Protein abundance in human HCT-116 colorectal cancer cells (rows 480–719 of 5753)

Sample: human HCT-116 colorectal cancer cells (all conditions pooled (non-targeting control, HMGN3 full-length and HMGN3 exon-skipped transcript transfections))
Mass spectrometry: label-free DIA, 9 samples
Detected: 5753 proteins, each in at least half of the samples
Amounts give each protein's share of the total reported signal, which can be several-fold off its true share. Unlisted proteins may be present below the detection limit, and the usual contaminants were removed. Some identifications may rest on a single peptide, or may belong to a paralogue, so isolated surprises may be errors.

RPL37 (Large ribosomal subunit protein eL37): 0.037%; CYCS (Cytochrome c): 0.037%; ITGB1 (Integrin beta-1): 0.037%; PDHB (Pyruvate dehydrogenase E1 component subunit beta, mitochondrial): 0.037%; BCAP31 (B-cell receptor-associated protein 31): 0.037%; HNRNPAB (Heterogeneous nuclear ribonucleoprotein A/B): 0.036%; RCN1 (Reticulocalbin-1): 0.036%; TARS1 (Threonine--tRNA ligase 1, cytoplasmic): 0.036%; CELF1 (CUGBP Elav-like family member 1): 0.036%; ITGB4 (Integrin beta-4): 0.036%; GLS (Glutaminase kidney isoform, mitochondrial): 0.036%; EBNA1BP2 (Probable rRNA-processing protein EBP2): 0.036%; PRPF19 (Pre-mRNA-processing factor 19): 0.036%; HNRNPH3 (Heterogeneous nuclear ribonucleoprotein H3): 0.036%; CHORDC1 (Cysteine and histidine-rich domain-containing protein 1): 0.036%; CCDC124 (Coiled-coil domain-containing protein 124): 0.036%.
SF1 (Splicing factor 1): 0.036%; DNAJB11 (DnaJ homolog subfamily B member 11): 0.036%; COPB1 (Coatomer subunit beta): 0.036%; DSG2 (Desmoglein-2): 0.036%; ABHD10 (Palmitoyl-protein thioesterase ABHD10, mitochondrial): 0.036%; SRSF6 (Serine/arginine-rich splicing factor 6): 0.036%; ITGB6 (Integrin beta-6): 0.036%; ATP5PB (ATP synthase peripheral stalk subunit b, mitochondrial): 0.035%; MRRF (Ribosome-recycling factor, mitochondrial): 0.035%; DDX1 (ATP-dependent RNA helicase DDX1): 0.035%; ARF4 (ADP-ribosylation factor 4): 0.035%; RBM8A (RNA-binding protein 8A): 0.035%; EMD (Emerin): 0.035%; MYO1C (Unconventional myosin-Ic): 0.035%; GNG5 (Guanine nucleotide-binding protein G(I)/G(S)/G(O) subunit gamma-5): 0.035%; TPD52L2 (Tumor protein D54): 0.035%.
POLD1 (DNA polymerase delta catalytic subunit): 0.035%; SSB (Lupus La protein): 0.035%; HNRNPA0 (Heterogeneous nuclear ribonucleoprotein A0): 0.035%; CSDE1 (Cold shock domain-containing protein E1): 0.035%; AP2B1 (AP-2 complex subunit beta): 0.035%; SLC25A1 (Tricarboxylate transport protein, mitochondrial): 0.035%; DCTN2 (Dynactin subunit 2): 0.035%; MCM7 (DNA replication licensing factor MCM7): 0.035%; C1QBP (Complement component 1 Q subcomponent-binding protein, mitochondrial): 0.035%; TANC2 (Protein TANC2): 0.035%; MKI67 (Proliferation marker protein Ki-67): 0.035%; YARS1 (Tyrosine--tRNA ligase, cytoplasmic): 0.035%; PUF60 (Poly(U)-binding-splicing factor PUF60): 0.034%; ALDH18A1 (Delta-1-pyrroline-5-carboxylate synthase): 0.034%; MAPRE1 (Microtubule-associated protein RP/EB family member 1): 0.034%; GARS1 (Glycine--tRNA ligase): 0.034%.
NARS1 (Asparagine--tRNA ligase, cytoplasmic): 0.034%; DNAJA1 (DnaJ homolog subfamily A member 1): 0.034%; CTNNA1 (Catenin alpha-1): 0.034%; ATIC (Bifunctional purine biosynthesis protein ATIC): 0.034%; IPO7 (Importin-7): 0.034%; EFTUD2 (116 kDa U5 small nuclear ribonucleoprotein component): 0.034%; UGDH (UDP-glucose 6-dehydrogenase): 0.034%; CHMP1A (Charged multivesicular body protein 1a): 0.034%; HMGN1 (Non-histone chromosomal protein HMG-14): 0.034%; IQGAP1 (Ras GTPase-activating-like protein IQGAP1): 0.034%; SLC7A5 (Large neutral amino acids transporter small subunit 1): 0.034%; PRMT5 (Protein arginine N-methyltransferase 5): 0.034%; TECR (Very-long-chain enoyl-CoA reductase): 0.034%; SLC1A5 (Neutral amino acid transporter B(0)): 0.034%; GNG12 (Guanine nucleotide-binding protein G(I)/G(S)/G(O) subunit gamma-12): 0.034%; PSAT1 (Phosphoserine aminotransferase): 0.034%.
DAD1 (Dolichyl-diphosphooligosaccharide--protein glycosyltransferase subunit DAD1): 0.034%; IGF2BP2 (Insulin-like growth factor 2 mRNA-binding protein 2): 0.033%; CNDP2 (Cytosolic non-specific dipeptidase): 0.033%; SAP18 (Histone deacetylase complex subunit SAP18): 0.033%; DNAJA2 (DnaJ homolog subfamily A member 2): 0.033%; BANF1 (Barrier-to-autointegration factor): 0.033%; GOT1 (Aspartate aminotransferase, cytoplasmic): 0.033%; STMN2 (Stathmin-2): 0.033%; NAMPT (Nicotinamide phosphoribosyltransferase): 0.033%; IARS1 (Isoleucine--tRNA ligase, cytoplasmic): 0.033%; RBM14 (RNA-binding protein 14): 0.033%; DNAJC8 (DnaJ homolog subfamily C member 8): 0.033%; PES1 (Pescadillo homolog): 0.033%; COX5B (Cytochrome c oxidase subunit 5B, mitochondrial): 0.033%; GSPT1 (Eukaryotic peptide chain release factor GTP-binding subunit ERF3A): 0.033%; NOP56 (Nucleolar protein 56): 0.033%.
EIF3I (Eukaryotic translation initiation factor 3 subunit I): 0.033%; PPA1 (Inorganic pyrophosphatase): 0.033%; GSTP1 (Glutathione S-transferase P): 0.033%; TYMS (Thymidylate synthase): 0.033%; GNAI1 (Guanine nucleotide-binding protein G(i) subunit alpha-1): 0.033%; AARS1 (Alanine--tRNA ligase, cytoplasmic): 0.033%; H1-4 (Histone H1.4): 0.032%; PFDN5 (Prefoldin subunit 5): 0.032%; SPCS3 (Signal peptidase complex subunit 3): 0.032%; GDI2 (Rab GDP dissociation inhibitor beta): 0.032%; RALY (RNA-binding protein Raly): 0.032%; GRB2 (Growth factor receptor-bound protein 2): 0.032%; EIF3H (Eukaryotic translation initiation factor 3 subunit H): 0.032%; FXR1 (RNA-binding protein FXR1): 0.032%; HADHA (Trifunctional enzyme subunit alpha, mitochondrial): 0.032%; NUDT5 (ADP-sugar pyrophosphatase): 0.032%.
ABCE1 (ATP-binding cassette sub-family E member 1): 0.032%; NUCKS1 (Nuclear ubiquitous casein and cyclin-dependent kinase substrate 1): 0.032%; APMAP (Adipocyte plasma membrane-associated protein): 0.032%; GSR (Glutathione reductase, mitochondrial): 0.032%; PYCR1 (Pyrroline-5-carboxylate reductase 1, mitochondrial): 0.032%; CPSF6 (Cleavage and polyadenylation specificity factor subunit 6): 0.032%; PDP1 ([Pyruvate dehydrogenase [acetyl-transferring]]-phosphatase 1, mitochondrial): 0.032%; AP2M1 (AP-2 complex subunit mu): 0.032%; SRRT (Serrate RNA effector molecule homolog): 0.032%; MCM2 (DNA replication licensing factor MCM2): 0.031%; ZNF207 (BUB3-interacting and GLEBS motif-containing protein ZNF207): 0.031%; PSMC5 (26S proteasome regulatory subunit 8): 0.031%; CAPN1 (Calpain-1 catalytic subunit): 0.031%; COTL1 (Coactosin-like protein): 0.031%; UBQLN1 (Ubiquilin-1): 0.031%; DDX39B (Spliceosome RNA helicase DDX39B): 0.031%.
RPL9P9: 0.031%; MCM4 (DNA replication licensing factor MCM4): 0.031%; TMEM109 (Voltage-gated monoatomic cation channel TMEM109): 0.031%; RAB1A (Ras-related protein Rab-1A): 0.031%; VCL (Vinculin): 0.031%; CAND1 (Cullin-associated NEDD8-dissociated protein 1): 0.031%; TCEA1 (Transcription elongation factor A protein 1): 0.031%; QARS1 (Glutamine--tRNA ligase): 0.031%; RBM39 (RNA-binding protein 39): 0.031%; APRT (Adenine phosphoribosyltransferase): 0.031%; SERPINH1 (Serpin H1): 0.031%; RAB6A (Ras-related protein Rab-6A): 0.031%; WDR77 (Methylosome protein WDR77): 0.031%; NOP2 (28S rRNA (cytosine(4447)-C(5))-methyltransferase): 0.031%; YBX3 (Y-box-binding protein 3): 0.031%; LONP1 (Lon protease homolog, mitochondrial): 0.031%.
CBX1 (Chromobox protein homolog 1): 0.031%; PRPF8 (Pre-mRNA-processing-splicing factor 8): 0.03%; NAP1L4 (Nucleosome assembly protein 1-like 4): 0.03%; HP1BP3 (Heterochromatin protein 1-binding protein 3): 0.03%; ZYX (Zyxin): 0.03%; RAB10 (Ras-related protein Rab-10): 0.03%; CTTN (Src substrate cortactin): 0.03%; TAGLN2 (Transgelin-2): 0.03%; PSMD1 (26S proteasome non-ATPase regulatory subunit 1): 0.03%; PSPC1 (Paraspeckle component 1): 0.03%; UBE2K (Ubiquitin-conjugating enzyme E2 K): 0.03%; TNPO1 (Transportin-1): 0.03%; PSMA1 (Proteasome subunit alpha type-1): 0.03%; SKP1 (S-phase kinase-associated protein 1): 0.03%; HMGB3 (High mobility group protein B3): 0.03%; DDX3X (ATP-dependent RNA helicase DDX3X): 0.029%.
MTDH (Protein LYRIC): 0.029%; GMPS (GMP synthase [glutamine-hydrolyzing]): 0.029%; RBP1 (Retinol-binding protein 1): 0.029%; SSR1 (Translocon-associated protein subunit alpha): 0.029%; EIF3G (Eukaryotic translation initiation factor 3 subunit G): 0.029%; ATXN2L (Ataxin-2-like protein): 0.029%; ACSL5 (Long-chain-fatty-acid--CoA ligase 5): 0.029%; LETM1 (Mitochondrial proton/calcium exchanger protein): 0.029%; EIF3F (Eukaryotic translation initiation factor 3 subunit F): 0.029%; SEPTIN2 (Septin-2): 0.029%; HNRNPH1 (Heterogeneous nuclear ribonucleoprotein H): 0.029%; MAT2A (S-adenosylmethionine synthase isoform type-2): 0.029%; RPS17 (Small ribosomal subunit protein eS17): 0.029%; CHMP4B (Charged multivesicular body protein 4b): 0.029%; PSMC3 (26S proteasome regulatory subunit 6A): 0.029%; NPEPPS (Puromycin-sensitive aminopeptidase): 0.029%.
EMG1 (Ribosomal RNA small subunit methyltransferase NEP1): 0.028%; G3BP2 (Ras GTPase-activating protein-binding protein 2): 0.028%; TCOF1 (Treacle protein): 0.028%; SRI (Sorcin): 0.028%; TIMM13 (Mitochondrial import inner membrane translocase subunit Tim13): 0.028%; ACTN1 (Alpha-actinin-1): 0.028%; CACYBP (Calcyclin-binding protein): 0.028%; PMPCB (Mitochondrial-processing peptidase subunit beta): 0.028%; HDHD5 (Haloacid dehalogenase-like hydrolase domain-containing 5): 0.028%; SGTA (Small glutamine-rich tetratricopeptide repeat-containing protein alpha): 0.028%; S100A13 (Protein S100-A13): 0.028%; LUC7L2 (Putative RNA-binding protein Luc7-like 2): 0.028%; ALDH7A1 (Alpha-aminoadipic semialdehyde dehydrogenase): 0.028%; PPP1CB (Serine/threonine-protein phosphatase PP1-beta catalytic subunit): 0.028%; GLUD1 (Glutamate dehydrogenase 1, mitochondrial): 0.028%; ERO1A (ERO1-like protein alpha): 0.028%.
LSM8 (U6 snRNA-associated Sm-like protein LSm8): 0.028%; HNRNPDL (Heterogeneous nuclear ribonucleoprotein D-like): 0.028%; AP3S1 (AP-3 complex subunit sigma-1): 0.028%; GNAI2 (Guanine nucleotide-binding protein G(i) subunit alpha-2): 0.028%; HSD17B4 (Peroxisomal multifunctional enzyme type 2): 0.028%; VASP (Vasodilator-stimulated phosphoprotein): 0.028%; SUCLG1 (Succinate--CoA ligase [ADP/GDP-forming] subunit alpha, mitochondrial): 0.028%; PSMC4 (26S proteasome regulatory subunit 6B): 0.028%; AP2S1 (AP-2 complex subunit sigma): 0.028%; SYNGR2 (Synaptogyrin-2): 0.028%; RPS27 (Small ribosomal subunit protein eS27): 0.028%; SF3B4 (Splicing factor 3B subunit 4): 0.027%; EXOSC6 (Exosome complex component MTR3): 0.027%; FARSB (Phenylalanine--tRNA ligase beta subunit): 0.027%; DDX46 (Probable ATP-dependent RNA helicase DDX46): 0.027%; CHCHD3 (MICOS complex subunit MIC19): 0.027%.
ITGA2 (Integrin alpha-2): 0.027%; SF3A3 (Splicing factor 3A subunit 3): 0.027%; SEC61A1 (Protein transport protein Sec61 subunit alpha isoform 1): 0.027%; CTSD (Cathepsin D): 0.027%; DPY30 (Protein dpy-30 homolog): 0.027%; EIF3L (Eukaryotic translation initiation factor 3 subunit L): 0.027%; PCNP (PEST proteolytic signal-containing nuclear protein): 0.027%; IDI1 (Isopentenyl-diphosphate Delta-isomerase 1): 0.027%; SRSF3 (Serine/arginine-rich splicing factor 3): 0.027%; COPA (Coatomer subunit alpha): 0.027%; POLR2E (DNA-directed RNA polymerases I, II, and III subunit RPABC1): 0.027%; MYBBP1A (Myb-binding protein 1A): 0.027%; PPAT (Amidophosphoribosyltransferase): 0.027%; CACNA1E (Voltage-dependent R-type calcium channel subunit alpha-1E): 0.027%; SNRPA (U1 small nuclear ribonucleoprotein A): 0.027%; ETF1 (Eukaryotic peptide chain release factor subunit 1): 0.026%.
SUPT16H (FACT complex subunit SPT16): 0.026%; HEATR1 (HEAT repeat-containing protein 1): 0.026%; EIF2S2 (Eukaryotic translation initiation factor 2 subunit 2): 0.026%; SRP68 (Signal recognition particle subunit SRP68): 0.026%; TBCB (Tubulin-folding cofactor B): 0.026%; CAPZB (F-actin-capping protein subunit beta): 0.026%; USP5 (Ubiquitin carboxyl-terminal hydrolase 5): 0.026%; HPCAL1 (Hippocalcin-like protein 1): 0.026%; PSMA6 (Proteasome subunit alpha type-6): 0.026%; TFG (Protein TFG): 0.026%; PPP1CC (Serine/threonine-protein phosphatase PP1-gamma catalytic subunit): 0.026%; RPS4X (Small ribosomal subunit protein eS4, X isoform): 0.026%; LGALS3 (Galectin-3): 0.026%; MYG1 (MYG1 exonuclease): 0.026%; SDHA (Succinate dehydrogenase [ubiquinone] flavoprotein subunit, mitochondrial): 0.026%; DYNC1H1 (Cytoplasmic dynein 1 heavy chain 1): 0.026%.
METAP1 (Methionine aminopeptidase 1): 0.026%; CAV1 (Caveolin-1): 0.025%; TENM1 (Teneurin-1): 0.025%; UVSSA (UV-stimulated scaffold protein A): 0.025%; CTPS1 (CTP synthase 1): 0.025%; CKMT1B: 0.025%; EIF3K (Eukaryotic translation initiation factor 3 subunit K): 0.025%; BCLAF1 (Bcl-2-associated transcription factor 1): 0.025%; IARS2 (Isoleucine--tRNA ligase, mitochondrial): 0.025%; RRP9 (U3 small nucleolar RNA-interacting protein 2): 0.025%; NT5E (5'-nucleotidase): 0.025%; FDXR (NADPH:adrenodoxin oxidoreductase, mitochondrial): 0.025%; CKAP4 (Cytoskeleton-associated protein 4): 0.025%; H2AX (Histone H2AX): 0.025%; LBR (Delta(14)-sterol reductase LBR): 0.025%; TMCO1 (Calcium load-activated calcium channel): 0.025%.